**Homo sapiens Carnosine N-methyltransferase (CARNMT1) [Q8N4J0]**

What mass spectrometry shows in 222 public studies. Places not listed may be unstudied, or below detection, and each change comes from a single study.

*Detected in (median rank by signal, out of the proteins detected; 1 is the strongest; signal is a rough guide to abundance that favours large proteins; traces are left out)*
- DU145 cells [no. 2000 of 6200 (2 studies, 1900 to 2200)]
- MFM223 and MDA-MB-231 cells [no. 2200 of 6900 (1 study)]
- H460 cells [no. 2500 of 6500 (1 study)]
- ES-2 cells [no. 2200 of 4800 (1 study)]
- mesenchymal stem cells [no. 2600 of 6300 (1 study)]
- lymphoma cell lines [no. 3100 of 9100 (1 study)]
- NCI-H929 cells [no. 3200 of 8500 (1 study)]
- OPM-2 cells [no. 3300 of 8100 (1 study)]
- KM12SM cells [no. 3000 of 6700 (1 study)]
- DLD-1 cells [no. 3700 of 9300 (2 studies, 3400 to 4000)]
- trophectoderm-like cells [no. 3600 of 8600 (1 study)]
- LNCaP AI cells [no. 3200 of 6700 (1 study)]
- AsPC-1 cells [no. 3200 of 6700 (1 study)]
- HEK293 cells [no. 3600 of 7600 (18 studies, middle half 3100 to 4200)]
- KM12 cells [no. 2700 of 4300 (1 study)]
- SW480 cells [no. 3700 of 7900 (5 studies, 2800 to 5300)]
- HEK293T cells [no. 3500 of 7300 (14 studies, middle half 3000 to 4000)]
- K029A cells [no. 3400 of 6600 (1 study)]
- A549 cells (Homo sapiens with Human adenovirus C serotype 5) [no. 3100 of 5600 (1 study)]
- WM239A cells [no. 3600 of 7200 (1 study)]
- JHOC-5 cells [no. 3500 of 6900 (2 studies, 2900 to 4200)]
- HL-60 cells [no. 3200 of 5600 (2 studies, 2700 to 3700)]
- KM12C cells [no. 3500 of 6800 (1 study)]
- HAP1 cells [no. 3700 of 7400 (6 studies, 3000 to 4200)]
- RKO cells [no. 3700 of 7300 (3 studies, 2100 to 4100)]
- HT-29 cells [no. 3900 of 8300 (4 studies, 3500 to 4800)]
- OECM-1 cells [no. 3500 of 6700 (1 study)]
- SNU-C5 cells (Homo sapiens with Escherichia coli) [no. 4200 of 9100 (1 study)]
- T-REx-293 cells [no. 4100 of 8900 (1 study)]
- induced pluripotent stem cells [no. 3900 of 7900 (10 studies, middle half 3400 to 4600)]
- LNCaP cells [no. 3600 of 6600 (3 studies, 3600 to 4700)]
- MCF7 and T47D cells [no. 3800 of 7400 (1 study)]
- MV4-11 cells [no. 4000 of 8100 (2 studies, 3900 to 4100)]
- Kasumi-1 cells [no. 2900 of 4200 (1 study)]
- SNU-C5 cells [no. 4000 of 8000 (1 study)]
- Flp-In 293 cells [no. 3900 of 7700 (1 study)]
- HaCaT cells [no. 4200 of 8400 (3 studies, 3600 to 5100)]
- NT2-D1 cells [no. 3200 of 4800 (1 study)]
- MM.1S cells [no. 3800 of 7000 (3 studies, 2900 to 4000)]
- KM12L4a cells [no. 3400 of 5600 (1 study)]
- NCI-H1975 cells [no. 4100 of 7900 (1 study)]
- A549 cells (Homo sapiens with Influenza A virus) [no. 4200 of 8600 (3 studies, 3000 to 5600)]
- MRC-5 cells [no. 3500 of 5900 (1 study)]
- U1 cells (Homo sapiens with Human immunodeficiency virus 1) [no. 3700 of 6400 (1 study)]
- 22Rv1 cells [no. 3900 of 7000 (2 studies, 3400 to 4400)]
- SUM159PT cells [no. 3900 of 7200 (1 study)]
- A549-ACE2 cells (Homo sapiens with Severe acute respiratory syndrome-related coronavirus) [no. 3500 of 5700 (1 study)]
- MRC-5 cells (Homo sapiens with Simian adenovirus Y25 with Severe acute respiratory syndrome coronavirus 2) [no. 3600 of 5900 (1 study)]
- GP2d cells [no. 3900 of 6700 (1 study)]
- HaCaT cells (Homo sapiens with Human alphaherpesvirus 1) [no. 3600 of 5800 (1 study)]
- SW620 cells [no. 3900 of 6800 (3 studies, 2400 to 5300)]
- U2OS cells [no. 4600 of 9300 (2 studies, 3800 to 5400)]
- jejunal enterocytes [no. 3700 of 6200 (1 study)]
- Ramos cells [no. 3900 of 6600 (3 studies, 3000 to 3900)]
- AMO-1 cells [no. 3500 of 5300 (1 study)]
- LP-1 cells [no. 4300 of 8100 (1 study)]
- A549 cells (Homo sapiens with Simian adenovirus Y25 with Severe acute respiratory syndrome coronavirus 2) [no. 3900 of 6400 (1 study)]
- Jurkat cells [no. 4200 of 7600 (6 studies, 3500 to 5800)]
- H441 cells [no. 4300 of 7700 (2 studies, 3400 to 5200)]
- SEM cells [no. 4400 of 8100 (1 study)]
- JJN-3 cells [no. 4500 of 8400 (1 study)]
- OCI-Ly1 cells [no. 4400 of 7900 (1 study)]
- A549 cells [no. 4300 of 7500 (12 studies, middle half 4100 to 4900)]
- iPSC-derived cardiomyocytes [no. 5200 of 11000 (1 study)]
- 1321N1 cells [no. 5100 of 11000 (1 study)]
- MCF10A cells [no. 4200 of 7400 (3 studies, 3500 to 5100)]
- colorectal cancer organoids [no. 4000 of 6400 (1 study)]
- ovarian clear cell carcinoma cells [no. 3900 of 6100 (1 study)]
- PSN1 cells [no. 4700 of 8900 (1 study)]
- MEG-01 cells [no. 4300 of 7300 (2 studies, 4100 to 4400)]
- H1299 cells [no. 4300 of 7500 (2 studies, 4000 to 4700)]
- A673 cells [no. 4000 of 6300 (1 study)]
- Huh7 cells [no. 4800 of 9000 (4 studies, 4400 to 5800)]
- Flp-In T-REx 293 cells [no. 4600 of 8300 (1 study)]
- liver metastasis [no. 4200 of 7000 (1 study)]
- HCT116 cells [no. 4300 of 7400 (9 studies, middle half 4200 to 4600)]
- NALM-6 cells [no. 4600 of 8100 (1 study)]
- U937 cells [no. 4200 of 6800 (2 studies, 3700 to 4700)]
- jejunal mucosa [no. 4100 of 6400 (1 study)]
- MDA-MB-231 cells [no. 4500 of 7900 (6 studies, 2100 to 5400)]
- SK-MEL-2 cells [no. 4100 of 6600 (1 study)]
- A549-ACE2 cells (Homo sapiens with Severe acute respiratory syndrome coronavirus 2) [no. 4000 of 6000 (2 studies, 3800 to 4100)]
- 2-cell embryo [no. 4000 of 6100 (1 study)]
- LS1034 cells [no. 4600 of 7900 (1 study)]
- embryonic stem cells [no. 4900 of 9000 (3 studies, 3900 to 6600)]
- DKFZ-BT40 cells [no. 3900 of 5600 (1 study)]
- MOLT-4 cells [no. 4000 of 6100 (1 study)]
- A549-ACE2 cells [no. 4000 of 6000 (2 studies, 3700 to 4300)]
- BLM cells [no. 4600 of 7700 (1 study)]
- jejunal enteroids [no. 4300 of 6700 (1 study)]
- skin organoid epidermis [no. 4400 of 7100 (1 study)]
- T47D cells [no. 4200 of 6400 (2 studies, 4100 to 4300)]
- colon organoids [no. 4500 of 7500 (1 study)]
- DKFZ-BT66 cells [no. 4000 of 5700 (1 study)]
- HEK293 Flp-In cells [no. 4900 of 8400 (1 study)]
- ovarian tumor [no. 5000 of 8900 (1 study)]
- MIA PaCa-2 cells [no. 4400 of 6800 (3 studies, 4100 to 4700)]
- foreskin fibroblasts [no. 4600 of 7200 (1 study)]
- SK-MEL-147 cells [no. 4800 of 8000 (1 study)]
- A2780 cells [no. 4600 of 7300 (3 studies, 2400 to 4600)]
- KBM-7 cells [no. 4700 of 7500 (1 study)]
- prostate cancer cells [no. 5300 of 9600 (1 study)]
- U-87 MG cells [no. 4900 of 7900 (2 studies, 4400 to 5300)]
- cultured cancer cells [no. 5000 of 8300 (1 study)]
- Calu-3 cells (Homo sapiens with Severe acute respiratory syndrome coronavirus 2) [no. 4800 of 7500 (2 studies, 4700 to 4900)]
- A375 cells [no. 4700 of 7100 (4 studies, 3500 to 5400)]
- MEL202 R625G-DEG cells [no. 5000 of 7900 (1 study)]
- LS180 cells [no. 5800 of 11000 (1 study)]
- Huh7 cells (Homo sapiens with Severe acute respiratory syndrome coronavirus 2) [no. 4900 of 7600 (1 study)]
- MCF7 cells [no. 5100 of 8200 (4 studies, 4400 to 5300)]
- HT-1080 cells [no. 5200 of 8500 (2 studies, 4800 to 5600)]
- LPS141 cells [no. 5100 of 8200 (1 study)]
- PC-3 cells [no. 5100 of 8300 (2 studies, 5100 to 5200)]
- K562 cells [no. 4700 of 6900 (5 studies, 3300 to 4800)]
- embryoid bodies [no. 4800 of 7200 (1 study)]
- OV81.2 cells [no. 4800 of 7200 (1 study)]
- SK-N-BE(2) cells [no. 4900 of 7600 (1 study)]
- SK-MEL-28 cells [no. 5900 of 11000 (1 study)]
- A431 cells [no. 5100 of 7900 (1 study)]
- PANC-1 cells [no. 5300 of 8500 (2 studies, 5100 to 5400)]
- HepG2 cells [no. 5200 of 8200 (7 studies, 3800 to 5300)]
- skin fibroblasts [no. 4900 of 7300 (2 studies, 3700 to 6200)]
- Calu-3 cells [no. 5000 of 7400 (2 studies, 4900 to 5100)]
- BT-20 cells [no. 5200 of 8100 (1 study)]
- urothelial cells [no. 5100 of 7500 (1 study)]
- urothelial cells (Homo sapiens with BK polyomavirus) [no. 5100 of 7500 (1 study)]
- melanoma cells [no. 5100 of 7400 (1 study)]
- RC-K8 cells [no. 5300 of 7800 (1 study)]
- 293T cells (Homo sapiens with Severe acute respiratory syndrome coronavirus 2) [no. 5300 of 7600 (1 study)]
- NCI-H2030 cells [no. 5500 of 7900 (1 study)]
- SW1463 cells [no. 5800 of 8600 (1 study)]
- MDA-MB-468 cells [no. 6800 of 11000 (1 study)]
- head and neck squamous cell carcinoma tumor [no. 6300 of 9200 (1 study)]

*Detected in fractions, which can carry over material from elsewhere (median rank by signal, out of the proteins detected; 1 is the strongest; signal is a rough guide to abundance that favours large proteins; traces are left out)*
- HEK293F cells, nucleus [no. 750 of 5100 (1 study)]
- HEK293F cells, cytoplasm [no. 1500 of 5700 (1 study)]

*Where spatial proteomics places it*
- nucleus [NCI-H1568 cells, Flp-In 293 cells]
- cytosol [HEK293 cells]

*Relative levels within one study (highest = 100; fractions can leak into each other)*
- SK-BR-3 cells 100, HCC1954 cells 64, HCC1937 cells 59, LCC2 cells 45, down to HCC1187 cells 24
- HCC1419 cells 100, T47D cells 85, HCC38 cells 81, CAL-51 cells 71, down to HCC1143 cells 54
- induced pluripotent stem cells 100, foreskin fibroblasts 65, embryoid bodies 52
- RKO cells 100, induced pluripotent stem cells 57, HT-29 cells 43
- SEM cells 100, A3 cells 77, HPB-ALL cells 72, ALL-PO cells 67, down to PEER cells 31
- HuH-1 cells 100, PLC/PRF/5 cells 86, Huh7 cells 64, HLF cells 52, down to PH5CH hepatocytes 26
- NCI-H1975 cells 100, Jurkat cells 73, BLM cells 70, SK-MEL-2 cells 67, down to K562 cells 37
- AsPC-1 cells 100, Panc 10.05 cells 24, HPAC cells 16, MIA PaCa-2 cells 14, down to SW1990 cells 1
- ES-2 cells 100, A2780 cells 89, JHOC-5 cells 75, KURAMOCHI cells 44, down to CaOV3 cells 23
- MOLM-16 cells 100, K562 cells 37, NOMO-1 cells 29

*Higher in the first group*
- adrenocortical tumour vs normal adrenal tissue, in adrenal gland tissue from children: 1.5x (n=32)
- EBV infection (2 days) vs uninfected, in primary B cells isolated from human peripheral blood and cultured: 2.4x (n=3)
- EBV infection (4 days) vs uninfected, in primary B cells isolated from human peripheral blood and cultured: 2.5x (n=3)
- EBV infection (7 days) vs uninfected, in primary B cells isolated from human peripheral blood and cultured: 2.4x (n=3)
- EBV infection (14 days) vs uninfected, in primary B cells isolated from human peripheral blood and cultured: 2.1x (n=3)
- BRG1 knockout after 8 months vs early time point, in human HCT116 colorectal cancer cells: 1.3x (n=2)
- PUM2 siRNA vs non-targeting siRNA, in human KGN granulosa tumor cells: 3x (n=3)
- LNCaP prostate cancer cells vs benign RWPE-1 cells, both in MEM, in human LNCaP prostate cancer cells vs human RWPE-1 benign prostate epithelial cells: 2.1x (n=3)
- radioresistant OE33R vs parental radiosensitive OE33P, in human OE33 oesophageal adenocarcinoma cells: 1.5x (n=4)
- signet ring carcinoma cells vs non-cancerous epithelial cells, in laser-microdissected cells from formalin-fixed prostate tissue of a patient with signet ring cell carcinoma: 4.7x (n=3)
- 10 µM TBBPA vs DMSO (8 days), in in vitro differentiated human SGBS adipocytes: 1.6x (n=4)
- 100 mM ethanol for 48 h vs untreated, in human VL-17A cells (HepG2 derivative overexpressing alcohol dehydrogenase and CYP2E1): 1.6x (n=5)

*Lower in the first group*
- vemurafenib (24 h) vs untreated, in human A375 melanoma cells: 1.7x (n=3)
- osteogenic induction for 14 days vs growth medium (day 0), control shRNA cells, in human ASC/TERT1 adipose-derived mesenchymal stem cells carrying a control shRNA vector: 1.7x (n=3)
- FBL knockdown vs scrambled control, 48 h, in cultured human cells: 1.3x (n=3)
- embryoid bodies vs iPSCs, in embryoid bodies differentiated from human hi12 iPSCs vs human hi12 induced pluripotent stem cells: 1.9x (n=3)
- orthochromatic stage vs polychromatophilic stage, in FACS-sorted erythroid cells from in vitro differentiation of human CD34+ hematopoietic stem and progenitor cells: 8x (n=4)
- CB039 (24 h) vs DMSO, in human HCT-116 colon cancer cells: 1.6x (n=4)
- HCMV infection (72 h) vs mock, in ZAP knockout cells, in human HFF-1 foreskin fibroblasts: 1.6x (n=4)
- induced hepatocytes vs iPSCs, both control, in induced hepatocytes differentiated from human iPSCs in culture vs human induced pluripotent stem cells: 1.6x (n=5)
- Ngn2-induced neurons (18 days) vs hiPSCs, in human hiPSC-derived Ngn2-induced neurons vs human hiPSCs: 86x (n=2)
- day 1 vs day 0 of neuronal differentiation, in H9 human embryonic stem cells differentiating into induced neurons by NGN2 induction: 1.3x (n=2)
- day 2 vs day 0 of neuronal differentiation, in H9 human embryonic stem cells differentiating into induced neurons by NGN2 induction: 1.3x (n=2)
- day 4 vs day 0 of neuronal differentiation, in H9 human embryonic stem cells differentiating into induced neurons by NGN2 induction: 1.4x (n=2)
- day 6 vs day 0 of neuronal differentiation, in H9 human embryonic stem cells differentiating into induced neurons by NGN2 induction: 1.9x (n=2); this study has 3 more such comparisons
- day 7 of neuronal induction vs undifferentiated iPSCs, in human iPSC-derived cells carrying doxycycline-inducible NGN2, cultured feeder-free: 5.5x (n=3)
- day 14 of neuronal induction vs undifferentiated iPSCs, in human iPSC-derived cells carrying doxycycline-inducible NGN2, cultured feeder-free: 5.5x (n=3)
- day 60 vs day 5 of maturation, cTnC D65A mutant, in human iPSC-derived cardiomyocytes: 2.7x (n=3)
- day 17 of differentiation vs day 0, in human induced pluripotent stem cells differentiated into keratinocytes in culture: 2.1x (n=5)
- day 7 of neuronal differentiation vs undifferentiated iPSCs, in human KOLF2.1J iPSCs differentiated into neurons in culture: quantified only in day 0 (n=5)
- day 14 of neuronal differentiation vs undifferentiated iPSCs, in human KOLF2.1J iPSCs differentiated into neurons in culture: quantified only in day 0 (n=5)
- day 21 of neuronal differentiation vs undifferentiated iPSCs, in human KOLF2.1J iPSCs differentiated into neurons in culture: quantified only in day 0 (n=5)
- differentiation day 4 (96 h) vs proliferating myoblasts (day -1), in immortalized human KM155C25 skeletal muscle satellite cells: 1.3x (n=3)
- 10 nM R1881 vs ethanol vehicle, in human LNCaP cells grown in charcoal-stripped serum medium: 1.6x (n=3)
- day 15 of differentiation vs day 0, wild type, in human LUHMES cells differentiated towards neurons in culture: quantified only in WT day 0 (n=3)
- long-term estrogen-deprived (LTED) vs parental, both serum-starved and unstimulated, in human MCF7 breast cancer cells: 1.7x (n=3)
- long-term estrogen-deprived (LTED) cells in their own estrogen-free medium vs parental cells in normal medium, in human MCF7 breast cancer cells: 2.7x (n=3)
- tamoxifen-resistant (TAMR) cells with 4-hydroxytamoxifen vs parental cells in normal medium, in human MCF7 breast cancer cells: 1.7x (n=3)
- long-term estrogen deprivation vs parental regular medium, in human MCF7 breast cancer cells: 2.7x (n=3)
- palbociclib (7 days) vs DMSO, in serum-containing medium, in human MDA-MB-231 breast cancer cells: 1.4x (n=2)
- dexamethasone plus spironolactone 10 µM vs solvent control, in human MM1.S multiple myeloma cells: 1.6x (n=4)
- CDS2 knockout vs control sgRNA, in human NCI-H2030 lung cancer cells: 2x (n=4)
- compound T (48 h) vs DMSO, in human NCI-H660 cells: quantified only in H660 DMSO (n=3)
- PC3 prostate cancer cells vs benign RWPE-1 cells, both in MEM, in human PC3 prostate cancer cells vs human RWPE-1 benign prostate epithelial cells: 2.1x (n=3)
- JNJ-64619178 plus indisulam (96 h) vs DMSO, in human PSN1 pancreatic cancer cells: 1.5x (n=8)
- differentiation for 10 days vs undifferentiated, wild type, in human SH-SY5Y neuroblastoma cells: 1.6x (n=3)
- MVA infection (12 h) vs mock-infected (12 h), in PMA-differentiated human THP-1 macrophages: 1.4x (n=2)
- MVA infection with cytosine arabinoside (12 h) vs mock-infected (12 h), in PMA-differentiated human THP-1 macrophages: 1.5x (n=2)

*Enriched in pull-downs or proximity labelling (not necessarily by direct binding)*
- Af1521 beads vs empty beads, with wild-type PARP14 expressed, in Af1521 macrodomain pull-downs from human HEK293T cells expressing YFP-PARP14 vs empty control-bead pull-downs from human HEK293T cells expressing YFP-PARP14: 5.6x (n=5, technical repeats)
- Af1521 beads vs empty beads, with macrodomain 1 mutant PARP14 expressed, in Af1521 macrodomain pull-downs from human HEK293T cells expressing YFP-PARP14 vs empty control-bead pull-downs from human HEK293T cells expressing YFP-PARP14: 4.7x (n=5, technical repeats)
- CP110 pull-down vs no-antibody control, in centrosome-bait immunoprecipitates from iPSC-derived human neurons (day 40): quantified only in CP110 (n=4)

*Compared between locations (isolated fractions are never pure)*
- FOXJ1-positive vs FOXJ1-negative epithelium, in laser-microdissected epithelial cells from human fallopian tube lesions and high-grade serous carcinoma: 1.6x lower (n=25)
- fibroblasts vs iPSCs, in Homo sapiens: 1.5x lower (n=3)
- nuclear fraction vs cytoplasmic fraction, in Homo sapiens HEK293F cells: 2.8x higher (n=4)
- HT-29 cells vs iPSCs, in Homo sapiens: 1.3x lower (n=3)
- RKO cells vs iPSCs, in Homo sapiens: 1.8x higher (n=3)